## SF1, Branchpoint-bridging protein, Drosophila melanogaster [Q9VEJ1]

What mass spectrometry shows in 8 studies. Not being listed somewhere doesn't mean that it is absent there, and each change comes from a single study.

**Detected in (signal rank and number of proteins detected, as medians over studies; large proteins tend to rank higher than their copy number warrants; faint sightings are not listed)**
  testis	no. 2200 of 5700 (1 study)
  S2R+ cells	no. 2700 of 4200 (1 study)
  prepupa	no. 3600 of 6900 (1 study)
  head	no. 3700 of 5800 (2 studies, 3100 to 4300)

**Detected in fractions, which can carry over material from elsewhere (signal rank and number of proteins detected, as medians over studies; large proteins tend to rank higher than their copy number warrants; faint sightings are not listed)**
  embryo, nucleus	no. 950 of 3600 (1 study)

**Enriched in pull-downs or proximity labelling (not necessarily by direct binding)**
  oligo-dT polyA+ RNA pull-downs from Drosophila S2 cells | UV crosslinked vs non-crosslinked | 10x (n=3)
  oligo-dT polyA+ RNA pull-downs from Drosophila S2 cells | formaldehyde crosslinked vs non-crosslinked | 8.1x (n=3)
  nucleic acid affinity pull-downs from lysates of Drosophila melanogaster S2 cells | poly(I:C) vs poly(C) | 2.4x (n=4)